## Effect of T cell-specific Cct8 deletion on the proteome of resting mouse naive CD4 T cells

The chaperonin CCT is a double-ring complex built from eight different subunits that folds actin and tubulin, among other clients. Naive CD4 T cells were sorted from lymph nodes of mice in which Cct8 was deleted by Cd4-Cre and from wild-type mice, and compared without stimulation.

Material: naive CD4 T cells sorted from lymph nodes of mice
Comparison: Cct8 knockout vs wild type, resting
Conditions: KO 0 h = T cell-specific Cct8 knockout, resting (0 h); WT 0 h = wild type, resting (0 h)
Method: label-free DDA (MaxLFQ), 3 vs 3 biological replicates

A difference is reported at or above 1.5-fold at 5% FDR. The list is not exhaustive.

Of 2252 proteins tested, none was higher and 19 lower in “KO 0 h” than in “WT 0 h”.

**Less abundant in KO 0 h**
Cct7 | 5.1×, 3/3 agree
Cct8 | 5×, 3/3 agree
Cct5 | 4.1×, 3/3 agree
Cct6a | 3.7×, 3/3 agree
Cct3 | 3.7×, 3/3 agree
Tubb5 | 3.6×, 3/3 agree
Tuba1b | 3.2×, 3/3 agree
Tcp1 | 3×, 3/3 agree
Cct4 | 2.6×, 3/3 agree
Tubb4b/Tubb4a | 2.6×, 3/3 agree
Cct2 | 2.6×, 3/3 agree
Suclg1 | 2.5×, 3/3 agree
Me2 | 2.4×, 3/3 agree
Tagln2 | 2.2×, 3/3 agree
Vdac2 | 1.9×, 3/3 agree
Glud1 | 1.9×, 3/3 agree
Snu13 | 1.9×, 3/3 agree
Got2 | 1.7×, 3/3 agree
Slc25a5 | 1.7×, 3/3 agree

All eight CCT subunits are lower, which fits instability of the complex when one subunit is lost, and alpha and beta tubulins, classic CCT clients, fall with them. Several mitochondrial proteins (Suclg1, Me2, Glud1, Got2, Vdac2, Slc25a5) are also reduced. The knockout mice are lymphopenic, so the remaining naive cells may also differ in state.